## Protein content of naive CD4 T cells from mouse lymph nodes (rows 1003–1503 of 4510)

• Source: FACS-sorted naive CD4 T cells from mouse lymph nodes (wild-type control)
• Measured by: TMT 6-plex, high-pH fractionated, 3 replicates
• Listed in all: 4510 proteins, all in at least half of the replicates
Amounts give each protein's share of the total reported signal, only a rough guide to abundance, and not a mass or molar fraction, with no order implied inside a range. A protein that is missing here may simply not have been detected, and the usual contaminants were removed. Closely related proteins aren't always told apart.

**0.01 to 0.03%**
gene,name
Aak1,AP2-associated protein kinase 1
Abcd1,ATP-binding cassette sub-family D member 1
Abcf3,ATP-binding cassette sub-family F member 3
Acad9,"Complex I assembly factor ACAD9, mitochondrial"
Acads,"Short-chain specific acyl-CoA dehydrogenase, mitochondrial"
Acat1,"Acetyl-CoA acetyltransferase, mitochondrial"
Acox3,Peroxisomal acyl-coenzyme A oxidase 3
Acsf2,"Medium-chain acyl-CoA ligase ACSF2, mitochondrial"
Acsl5,Long-chain-fatty-acid--CoA ligase 5
Acss2,"Acetyl-coenzyme A synthetase, cytoplasmic"
Adprh,ADP-ribosylhydrolase ARH1
Adprs,ADP-ribosylhydrolase ARH3
Agap2,"Arf-GAP with GTPase, ANK repeat and PH domain-containing protein 2"
Agps,"Alkyldihydroxyacetonephosphate synthase, peroxisomal"
Aifm1,"Apoptosis-inducing factor 1, mitochondrial"
Akap8,A-kinase anchor protein 8
Akr1b1,Aldo-keto reductase family 1 member B1
Alb,Albumin
Aldh1b1,"Aldehyde dehydrogenase X, mitochondrial"
Aldh2,"Aldehyde dehydrogenase, mitochondrial"
Aldh3a2,Aldehyde dehydrogenase family 3 member A2
Alyref,THO complex subunit 4
Ampd2,AMP deaminase 2
Ankfy1,Rabankyrin-5
Ankrd13a,Ankyrin repeat domain-containing protein 13A
Anp32a,Acidic leucine-rich nuclear phosphoprotein 32 family member A
Anp32e,Acidic leucine-rich nuclear phosphoprotein 32 family member E
Ap1m1,AP-1 complex subunit mu-1
Ap2a1,AP-2 complex subunit alpha-1
Ap3d1,AP-3 complex subunit delta-1
Apeh,Acylamino-acid-releasing enzyme
Apmap,Adipocyte plasma membrane-associated protein
Apobec3,DNA dC->dU-editing enzyme APOBEC-3
Araf,Serine/threonine-protein kinase A-Raf
Arhgap17,Rho GTPase-activating protein 17
Arl8a,ADP-ribosylation factor-like protein 8A
Armc8,Armadillo repeat-containing protein 8
Armt1,Damage-control phosphatase ARMT1
Ascc3,Activating signal cointegrator 1 complex subunit 3
Atl3,Atlastin-3
Atp5f1c,"ATP synthase F(1) complex subunit gamma, mitochondrial"
Atp6v1a,V-type proton ATPase catalytic subunit A
Atr,Serine/threonine-protein kinase ATR
Atrx,Transcriptional regulator ATRX
Bag6,Large proline-rich protein BAG6
Bax,Apoptosis regulator BAX
Bcat2,"Branched-chain-amino-acid aminotransferase, mitochondrial"
Bcl11b,B-cell lymphoma/leukemia 11B
Bclaf1,Bcl-2-associated transcription factor 1
Bin1,Myc box-dependent-interacting protein 1
Birc2,Baculoviral IAP repeat-containing protein 2
Birc6,Dual E2 ubiquitin-conjugating enzyme/E3 ubiquitin-protein ligase BIRC6
Bles03,UPF0696 protein C11orf68 homolog
Blvra,Biliverdin reductase A
Bop1,Ribosome biogenesis protein BOP1
Bphl,Serine hydrolase BPHL
Brcc3,Lys-63-specific deubiquitinase BRCC36
Brd2,Bromodomain-containing protein 2
Bri3bp,BRI3-binding protein
Bud31,Protein BUD31 homolog
C1qbp,"Complement component 1 Q subcomponent-binding protein, mitochondrial"
Calcoco1,Calcium-binding and coiled-coil domain-containing protein 1
Capg,Macrophage-capping protein
Cbl,E3 ubiquitin-protein ligase CBL
Cbr1,Carbonyl reductase [NADPH] 1
Cd2ap,CD2-associated protein
Cd2bp2,CD2 antigen cytoplasmic tail-binding protein 2
Cd3d,T-cell surface glycoprotein CD3 delta chain
Cd3e,T-cell surface glycoprotein CD3 epsilon chain
Cdc5l,Cell division cycle 5-like protein
Celf1,CUGBP Elav-like family member 1
Cep120,Centrosomal protein of 120 kDa
Cep135,Centrosomal protein of 135 kDa
Chchd3,MICOS complex subunit Mic19
Chd1,Chromodomain-helicase-DNA-binding protein 1
Chd1l,Chromodomain-helicase-DNA-binding protein 1-like
Chmp1a,Charged multivesicular body protein 1a
Cmpk2,"UMP-CMP kinase 2, mitochondrial"
Cops3,COP9 signalosome complex subunit 3
Cops4,COP9 signalosome complex subunit 4
Coq8a,"Atypical kinase COQ8A, mitochondrial"
Coro1c,Coronin-1C
Cpsf2,Cleavage and polyadenylation specificity factor subunit 2
Cpsf3,Cleavage and polyadenylation specificity factor subunit 3
Cryl1,Lambda-crystallin homolog
Cstf3,Cleavage stimulation factor subunit 3
Ctcf,Transcriptional repressor CTCF
Ctdp1,RNA polymerase II subunit A C-terminal domain phosphatase
Ctr9,RNA polymerase-associated protein CTR9 homolog
Cul1,Cullin-1
Cul2,Cullin-2
Cul3,Cullin-3
Cul4b,Cullin-4B
Cul5,Cullin-5
Cwf19l1,CWF19-like protein 1
Cxxc1,CXXC-type zinc finger protein 1
Cyth1,Cytohesin-1
Cytip,Cytohesin-interacting protein
Dctn2,Dynactin subunit 2
Ddx47,Probable ATP-dependent RNA helicase DDX47
Ddx52,Probable ATP-dependent RNA helicase DDX52
Ddx54,ATP-dependent RNA helicase DDX54
Derl1,Derlin-1
Dhx8,ATP-dependent RNA helicase DHX8
Dido1,Death-inducer obliterator 1
Dis3l,DIS3-like exonuclease 1
Dld,"Dihydrolipoyl dehydrogenase, mitochondrial"
Dnaja3,"DnaJ homolog subfamily A member 3, mitochondrial"
Dnajb1,DnaJ homolog subfamily B member 1
Dnajc3,DnaJ homolog subfamily C member 3
Dync1i2,Cytoplasmic dynein 1 intermediate chain 2
Ebp,"3-beta-hydroxysteroid-Delta(8),Delta(7)-isomerase"
Ecpas,Proteasome adapter and scaffold protein ECM29
Efl1,Elongation factor-like GTPase 1
Eif2a,Eukaryotic translation initiation factor 2A
Eif3e,Eukaryotic translation initiation factor 3 subunit E
Eif4g2,Eukaryotic translation initiation factor 4 gamma 2
Eif6,Eukaryotic translation initiation factor 6
Eloa,Elongin-A
Emg1,Ribosomal RNA small subunit methyltransferase NEP1
Eml3,Echinoderm microtubule-associated protein-like 3
Engase,Cytosolic endo-beta-N-acetylglucosaminidase
Ep400,E1A-binding protein p400
Epb41,Protein 4.1
Ercc2,General transcription and DNA repair factor IIH helicase subunit XPD
Ercc4,DNA repair endonuclease XPF
Ethe1,"Persulfide dioxygenase ETHE1, mitochondrial"
Evl,Ena/VASP-like protein
Exoc8,Exocyst complex component 8
Exosc2,Exosome complex component RRP4
Faf1,FAS-associated factor 1
Faf2,FAS-associated factor 2
FAM120A,Constitutive coactivator of PPAR-gamma-like protein 1
Fbll1,RNA 2'-O-methyltransferase FBLL1
Fbxo22,F-box only protein 22
Fhod1,FH1/FH2 domain-containing protein 1
Fip1l1,Pre-mRNA 3'-end-processing factor FIP1
Fkbp1a,Peptidyl-prolyl cis-trans isomerase FKBP1A
Fkbp3,Peptidyl-prolyl cis-trans isomerase FKBP3
Flii,Protein flightless-1 homolog
Fmr1,Fragile X messenger ribonucleoprotein 1
Fto,Alpha-ketoglutarate-dependent dioxygenase FTO
Fus,RNA-binding protein FUS
Fyb1,FYN-binding protein 1
G3bp1,Ras GTPase-activating protein-binding protein 1
G6pdx,Glucose-6-phosphate 1-dehydrogenase X
Gadd45gip1,Large ribosomal subunit protein mL64
Gak,Cyclin-G-associated kinase
Galnt2,Polypeptide N-acetylgalactosaminyltransferase 2
Galnt7,N-acetylgalactosaminyltransferase 7
Gapvd1,GTPase-activating protein and VPS9 domain-containing protein 1
Gbp2,Guanylate-binding protein 2
Gfus,GDP-L-fucose synthase
Gigyf1,GRB10-interacting GYF protein 1
Gigyf2,GRB10-interacting GYF protein 2
Gimap8,GTPase IMAP family member 8
Git1,ARF GTPase-activating protein GIT1
Gle1,mRNA export factor GLE1
Glul,Glutamine synthetase
Gnai3,Guanine nucleotide-binding protein G(i) subunit alpha-3
Gnas,Guanine nucleotide-binding protein G(s) subunit alpha isoforms short
Gnl2,Nucleolar GTP-binding protein 2
Gnl3,Guanine nucleotide-binding protein-like 3
Golga3,Golgin subfamily A member 3
Golga4,Golgin subfamily A member 4
Gpd1l,Glycerol-3-phosphate dehydrogenase 1-like protein
Gripap1,GRIP1-associated protein 1
Grk6,G protein-coupled receptor kinase 6
Grwd1,Glutamate-rich WD repeat-containing protein 1
Gspt1/Gspt2,Eukaryotic peptide chain release factor GTP-binding subunit ERF3A
Gtf2f1,General transcription factor IIF subunit 1
Gtf2i,General transcription factor II-I
Gtf3c1,General transcription factor 3C polypeptide 1
Gtpbp1,GTP-binding protein 1
Gusb,Beta-glucuronidase
Gvin1,Interferon-induced very large GTPase 1
H2bc21,Histone H2B type 2-E
Hdac2,Histone deacetylase 2
Heatr5b,HEAT repeat-containing protein 5B
Helb,DNA helicase B
Hexb,Beta-hexosaminidase subunit beta
Hltf,Helicase-like transcription factor
Hnrnph1,Heterogeneous nuclear ribonucleoprotein H
Hspa4l,Heat shock 70 kDa protein 4L
Hspbp1,Hsp70-binding protein 1
Htatsf1,17S U2 SnRNP complex component HTATSF1
Htra2,"Serine protease HTRA2, mitochondrial"
Iah1,Isoamyl acetate-hydrolyzing esterase 1 homolog
Iars2,"Isoleucine--tRNA ligase, mitochondrial"
Iba57,"Iron-sulfur cluster assembly factor IBA57, mitochondrial"
Ide,Insulin-degrading enzyme
Ifit1,Antiviral innate immune response effector IFIT1
Ikzf1,DNA-binding protein Ikaros
Ikzf3,Zinc finger protein Aiolos
Ilf2,Interleukin enhancer-binding factor 2
Ilk,Scaffold protein ILK
Ilvbl,2-hydroxyacyl-CoA lyase 2
Impa1,Inositol monophosphatase 1
Impdh1,Inosine-5'-monophosphate dehydrogenase 1
Ints10,Integrator complex subunit 10
Isg20,Interferon-stimulated gene 20 kDa protein
Isoc1,Isochorismatase domain-containing protein 1
Itpr1,"Inositol 1,4,5-trisphosphate-gated calcium channel ITPR1"
Kat5,Histone acetyltransferase KAT5
Kdm2a,Lysine-specific demethylase 2A
Kdm5a,Lysine-specific demethylase 5A
Kif16b,Kinesin-like protein KIF16B
Lancl1,Glutathione S-transferase LANCL1
Larp7,La-related protein 7
Lemd2,LEM domain-containing protein 2
Lrch4,Leucine-rich repeat and calponin homology domain-containing protein 4
Lrrc59,Leucine-rich repeat-containing protein 59
Lrrfip1,Leucine-rich repeat flightless-interacting protein 1
Lsm14a,Protein LSM14 homolog A
Ltn1,E3 ubiquitin-protein ligase listerin
Magt1,Dolichyl-diphosphooligosaccharide--protein glycosyltransferase subunit MAGT1
Malt1,Mucosa-associated lymphoid tissue lymphoma translocation protein 1 homolog
Map1s,Microtubule-associated protein 1S
Map4k1,Mitogen-activated protein kinase kinase kinase kinase 1
Map4k2,Mitogen-activated protein kinase kinase kinase kinase 2
Map4k4,Mitogen-activated protein kinase kinase kinase kinase 4
Mapk1,Mitogen-activated protein kinase 1
Mars1,"Methionine--tRNA ligase, cytoplasmic"
Mat2b,Methionine adenosyltransferase 2 subunit beta
Mboat7,Membrane-bound acylglycerophosphatidylinositol O-acyltransferase MBOAT7
Mccc1,"Methylcrotonoyl-CoA carboxylase subunit alpha, mitochondrial"
Mccc2,"Methylcrotonoyl-CoA carboxylase beta chain, mitochondrial"
Mepce,7SK snRNA methylphosphate capping enzyme
Mesd,LRP chaperone MESD
Metap2,Methionine aminopeptidase 2
Mettl16,RNA N(6)-adenosine-methyltransferase METTL16
Mettl3,N(6)-adenosine-methyltransferase catalytic subunit METTL3
Mical3,[F-actin]-monooxygenase MICAL3
Micall1,MICAL-like protein 1
Mios,GATOR2 complex protein MIOS
Mitd1,MIT domain-containing protein 1
Mlh1,DNA mismatch repair protein Mlh1
Mndal,Myeloid cell nuclear differentiation antigen-like protein
Morc3,MORC family CW-type zinc finger protein 3
Mov10,Putative helicase MOV-10
Mpst,3-mercaptopyruvate sulfurtransferase
Mrpl24,Large ribosomal subunit protein uL24m
Mrps34,Small ribosomal subunit protein mS34
Mta1,Metastasis-associated protein MTA1
Mtr,Methionine synthase
Mtx1,Metaxin-1
Mvp,Major vault protein
Myef2,Myelin expression factor 2
Myl6,Myosin light polypeptide 6
Naa25,"N-alpha-acetyltransferase 25, NatB auxiliary subunit"
Nab2,NGFI-A-binding protein 2
Naca,Nascent polypeptide-associated complex subunit alpha
Nampt,Nicotinamide phosphoribosyltransferase
Nap1l1,Nucleosome assembly protein 1-like 1
Nckap1l,Nck-associated protein 1-like
Ndufs3,"NADH dehydrogenase [ubiquinone] iron-sulfur protein 3, mitochondrial"
Nedd4l,E3 ubiquitin-protein ligase NEDD4-like
Nek9,Serine/threonine-protein kinase Nek9
Nfkb1,Nuclear factor NF-kappa-B p105 subunit
Nfkb2,Nuclear factor NF-kappa-B p100 subunit
Ngly1,Peptide-N(4)-(N-acetyl-beta-glucosaminyl)asparagine amidase
Nisch,Nischarin
Nit1,Deaminated glutathione amidase
Nol6,Nucleolar protein 6
Nop16,Nucleolar protein 16
Nosip,Nitric oxide synthase-interacting protein
Nr2c2,Nuclear receptor subfamily 2 group C member 2
Nr3c1,Glucocorticoid receptor
Nrdc,Nardilysin
Nrm,Nurim
Nt5c,"5'(3')-deoxyribonucleotidase, cytosolic type"
Nt5c3a,Cytosolic 5'-nucleotidase 3A
Nup54,Nuclear pore complex protein Nup54
Nup85,Nuclear pore complex protein Nup85
Nxt1/Nxt2,NTF2-related export protein 1
Otulin,Ubiquitin thioesterase otulin
Pacsin2,Protein kinase C and casein kinase substrate in neurons protein 2
Paf1,RNA polymerase II-associated factor 1 homolog
Paics,Bifunctional phosphoribosylaminoimidazole carboxylase/phosphoribosylaminoimidazole succinocarboxamide synthetase
Pank4,4'-phosphopantetheine phosphatase
Papola,Poly(A) polymerase alpha
Parg,Poly(ADP-ribose) glycohydrolase
Pbrm1,Protein polybromo-1
Pcbp2,Poly(rC)-binding protein 2
Pcna,Proliferating cell nuclear antigen
Pdcd11,Protein RRP5 homolog
Pdhb,"Pyruvate dehydrogenase E1 component subunit beta, mitochondrial"
Pdia6,Protein disulfide-isomerase A6
Pdlim5,PDZ and LIM domain protein 5
Pdp1,"[Pyruvate dehydrogenase [acetyl-transferring]]-phosphatase 1, mitochondrial"
Pdpr,"Pyruvate dehydrogenase phosphatase regulatory subunit, mitochondrial"
Pes1,Pescadillo homolog
Pfkl,"ATP-dependent 6-phosphofructokinase, liver type"
Pggt1b,Geranylgeranyl transferase type-1 subunit beta
Pgs1,"CDP-diacylglycerol--glycerol-3-phosphate 3-phosphatidyltransferase, mitochondrial"
Phf1,PHD finger protein 1
Phip,PH-interacting protein
Phrf1,PHD and RING finger domain-containing protein 1
Pi4ka,Phosphatidylinositol 4-kinase alpha
Pip4k2b,Phosphatidylinositol 5-phosphate 4-kinase type-2 beta
Pithd1,PITH domain-containing protein 1
Pitpna,Phosphatidylinositol transfer protein alpha isoform
Pmpca,Mitochondrial-processing peptidase subunit alpha
Pmpcb,Mitochondrial-processing peptidase subunit beta
Pnpt1,"Polyribonucleotide nucleotidyltransferase 1, mitochondrial"
Pof1b,Protein POF1B
Pogz,Pogo transposable element with ZNF domain
Polb,DNA polymerase beta
Polr2c,DNA-directed RNA polymerase II subunit RPB3
Pom121,Nuclear envelope pore membrane protein POM 121
Ppib,Peptidyl-prolyl cis-trans isomerase B
Ppip5k2,Inositol hexakisphosphate and diphosphoinositol-pentakisphosphate kinase 2
Ppox,Protoporphyrinogen oxidase
Ppp2r2a,Serine/threonine-protein phosphatase 2A 55 kDa regulatory subunit B alpha isoform
Ppp4r3b,Serine/threonine-protein phosphatase 4 regulatory subunit 3B
Ppp6c,Serine/threonine-protein phosphatase 6 catalytic subunit
Prdx1,Peroxiredoxin-1
Prkaa1,5'-AMP-activated protein kinase catalytic subunit alpha-1
Prkca,Protein kinase C alpha type
Prkcd,Protein kinase C delta type
Prkcq,Protein kinase C theta type
Prpf4,U4/U6 small nuclear ribonucleoprotein Prp4
Prpf40a,Pre-mRNA-processing factor 40 homolog A
Prpsap2,Phosphoribosyl pyrophosphate synthase-associated protein 2
Prr14,Proline-rich protein 14
Prrc2a,Protein PRRC2A
Psip1,PC4 and SFRS1-interacting protein
Psmb3,Proteasome subunit beta type-3
Psmd2,26S proteasome non-ATPase regulatory subunit 2
Ptbp3,Polypyrimidine tract-binding protein 3
Ptgr2,Prostaglandin reductase 2
Ptpn2,Tyrosine-protein phosphatase non-receptor type 2
Ptprcap,Protein tyrosine phosphatase receptor type C-associated protein
Pus7l,Pseudouridylate synthase PUS7L
Pwwp3a,PWWP domain-containing DNA repair factor 3A
Q6PIU9,Uncharacterized protein FLJ45252 homolog
Rab21,Ras-related protein Rab-21
Rabggta,Geranylgeranyl transferase type-2 subunit alpha
Ran,GTP-binding nuclear protein Ran
Rbbp4,Histone-binding protein RBBP4
Rbl2,Retinoblastoma-like protein 2
Rbm7,RNA-binding protein 7
Rbmx,"RNA-binding motif protein, X chromosome"
Rel,Proto-oncogene c-Rel
Rexo4,RNA exonuclease 4
Rfc4,Replication factor C subunit 4
Rhoh,Rho-related GTP-binding protein RhoH
Riox1,Ribosomal oxygenase 1
Rnps1,RNA-binding protein with serine-rich domain 1
Rpap3,RNA polymerase II-associated protein 3
Rpl12,Large ribosomal subunit protein uL11
Rpl24,Large ribosomal subunit protein eL24
Rpl32,Large ribosomal subunit protein eL32
Rpl9,Large ribosomal subunit protein uL6
Rpp30,Ribonuclease P protein subunit p30
Rps19,Small ribosomal subunit protein eS19
Rps20,Small ribosomal subunit protein uS10
Rps24,Small ribosomal subunit protein eS24
Rps28,Small ribosomal subunit protein eS28
Rps6ka3,Ribosomal protein S6 kinase alpha-3
Rps6kb2,Ribosomal protein S6 kinase beta-2
Rpsa,Small ribosomal subunit protein uS2
Rrp7a,Ribosomal RNA-processing protein 7 homolog A
Runx1,Runt-related transcription factor 1
Samm50,Sorting and assembly machinery component 50 homolog
Sap130,Histone deacetylase complex subunit SAP130
Sars2,"Serine--tRNA ligase, mitochondrial"
Sbno1,Protein strawberry notch homolog 1
Sdr39u1,Epimerase family protein SDR39U1
Sec23a,Protein transport protein Sec23A
Sec23ip,SEC23-interacting protein
Seh1l,Nucleoporin SEH1
Selenoo,"Protein adenylyltransferase SelO, mitochondrial"
Septin6,Septin-6
Set,Protein SET
Setdb1,Histone-lysine N-methyltransferase SETDB1
Setx,Probable helicase senataxin
Sfxn1,Sideroflexin-1
Sh3kbp1,SH3 domain-containing kinase-binding protein 1
Skap1,Src kinase-associated phosphoprotein 1
Skic8,Superkiller complex protein 8
Slc12a7,Solute carrier family 12 member 7
Slfn5,Schlafen family member 5
Smad2/Smad3/Smad9,Mothers against decapentaplegic homolog 2
Smarca2,SWI/SNF-related matrix-associated actin-dependent regulator of chromatin subfamily A member 2
Smarce1,SWI/SNF-related matrix-associated actin-dependent regulator of chromatin subfamily E member 1
Smc5,Structural maintenance of chromosomes protein 5
Smc6,Structural maintenance of chromosomes protein 6
Smg1,Serine/threonine-protein kinase SMG1
Smg8,Nonsense-mediated mRNA decay factor SMG8
Smg9,Nonsense-mediated mRNA decay factor SMG9
Sms,Spermine synthase
Snrpa1,U2 small nuclear ribonucleoprotein A'
Snrpd2,Small nuclear ribonucleoprotein Sm D2
Snrpd3,Small nuclear ribonucleoprotein Sm D3
Snrpf,Small nuclear ribonucleoprotein F
Snrpg,Small nuclear ribonucleoprotein G
Snx1,Sorting nexin-1
Snx20,Sorting nexin-20
Snx6,Sorting nexin-6
Spcs3,Signal peptidase complex subunit 3
Spen,Msx2-interacting protein
Sptlc1,Serine palmitoyltransferase 1
Srm,Spermidine synthase
Srp14,Signal recognition particle 14 kDa protein
Srpk1,SRSF protein kinase 1
Srpra,Signal recognition particle receptor subunit alpha
Stag2,Cohesin subunit SA-2
Stim1,Stromal interaction molecule 1
Stk24,Serine/threonine-protein kinase 24
Stt3a,Dolichyl-diphosphooligosaccharide--protein glycosyltransferase subunit STT3A
Stt3b,Dolichyl-diphosphooligosaccharide--protein glycosyltransferase subunit STT3B
Stxbp2,Syntaxin-binding protein 2
Sumo1,Small ubiquitin-related modifier 1
Supt16h,FACT complex subunit SPT16
Svil,Supervillin
Syncrip,Heterogeneous nuclear ribonucleoprotein Q
Syne2,Nesprin-2
Tagln2,Transgelin-2
Tapbpl,Tapasin-related protein
Tax1bp1,Tax1-binding protein 1 homolog
Tbc1d1,TBC1 domain family member 1
Tbc1d15,TBC1 domain family member 15
Tbcc,Tubulin-specific chaperone C
Tbcel,Tubulin-specific chaperone cofactor E-like protein
Tecr,Very-long-chain enoyl-CoA reductase
Tex10,Testis-expressed protein 10
Tfip11,Tuftelin-interacting protein 11
Tgtp1/Tgtp2,T-cell-specific guanine nucleotide triphosphate-binding protein 1
Them6,Protein THEM6
Thumpd1,THUMP domain-containing protein 1
Thumpd2,U6 snRNA (guanine-N(2))-methyltransferase THUMPD2
Thy1,Thy-1 membrane glycoprotein
Timm50,Mitochondrial import inner membrane translocase subunit TIM50
Tmem209,Transmembrane protein 209
Tmem9b,Transmembrane protein 9B
Tmx1,Thioredoxin-related transmembrane protein 1
Tmx2,Thioredoxin-related transmembrane protein 2
Top1,DNA topoisomerase 1
Tpm4,Tropomyosin alpha-4 chain
Tra2a,Transformer-2 protein homolog alpha
Trappc13,Trafficking protein particle complex subunit 13
Trim33,E3 ubiquitin-protein ligase TRIM33
Trmt1,tRNA (guanine(26)-N(2))-dimethyltransferase
Trmt6,tRNA (adenine(58)-N(1))-methyltransferase non-catalytic subunit TRM6
Trrap,Transformation/transcription domain-associated protein
Tsnax,Translin-associated protein X
Tsr1,Pre-rRNA-processing protein TSR1 homolog
Tuba1c/Tuba1a/Tuba1b/…,Tubulin alpha-1C chain
Tubg1/Tubg2,Tubulin gamma-1 chain
Tubgcp6,Gamma-tubulin complex component 6
Txlna,Alpha-taxilin
U2af1,Splicing factor U2AF 35 kDa subunit
U2af2,Splicing factor U2AF 65 kDa subunit
Uap1l1,UDP-N-acetylhexosamine pyrophosphorylase-like protein 1
Uba3,NEDD8-activating enzyme E1 catalytic subunit
Ubac2,Ubiquitin-associated domain-containing protein 2
Ubash3a,Ubiquitin-associated and SH3 domain-containing protein A
Ube2v1,Ubiquitin-conjugating enzyme E2 variant 1
Ubr2,E3 ubiquitin-protein ligase UBR2
Ubr5,E3 ubiquitin-protein ligase UBR5
Urod,Uroporphyrinogen decarboxylase
Usf2,Upstream stimulatory factor 2
Uso1,General vesicular transport factor p115
Usp19,Ubiquitin carboxyl-terminal hydrolase 19
Usp25,Ubiquitin carboxyl-terminal hydrolase 25
Usp39,Ubiquitin carboxyl-terminal hydrolase 39
Usp4,Ubiquitin carboxyl-terminal hydrolase 4
Usp47,Ubiquitin carboxyl-terminal hydrolase 47
Utp20,Small subunit processome component 20 homolog
Vdac1,Non-selective voltage-gated ion channel VDAC1
Vps11,Vacuolar protein sorting-associated protein 11 homolog
Vps13c,Intermembrane lipid transfer protein VPS13C
Vps18,Vacuolar protein sorting-associated protein 18 homolog
Vps26a,Vacuolar protein sorting-associated protein 26A
Vps26b,Vacuolar protein sorting-associated protein 26B
Vps33b,Vacuolar protein sorting-associated protein 33B
Wbp11,WW domain-binding protein 11
Wdr18,WD repeat-containing protein 18
Wdr26,WD repeat-containing protein 26
Wdr3,WD repeat-containing protein 3
Wdr46,WD repeat-containing protein 46
Wdr55,WD repeat-containing protein 55
Xiap,E3 ubiquitin-protein ligase XIAP
Xpo5,Exportin-5
Xrcc6,X-ray repair cross-complementing protein 6
Xrn1,5'-3' exoribonuclease 1
Yars2,"Tyrosine--tRNA ligase, mitochondrial"
Ylpm1,YLP motif-containing protein 1
Ywhaz,14-3-3 protein zeta/delta
Zbp1,Z-DNA-binding protein 1
Zbtb7b,Zinc finger and BTB domain-containing protein 7B
Zc3h11a,Zinc finger CCCH domain-containing protein 11A
Zc3h18,Zinc finger CCCH domain-containing protein 18
Zc3hc1,Zinc finger C3HC-type protein 1
Zfr,Zinc finger RNA-binding protein
Zhx2,Zinc fingers and homeoboxes protein 2
Znf143,Zinc finger protein 143
Znf326,DBIRD complex subunit ZNF326
Znf48,Zinc finger protein 48
Zzef1,Zinc finger ZZ-type and EF-hand domain-containing protein 1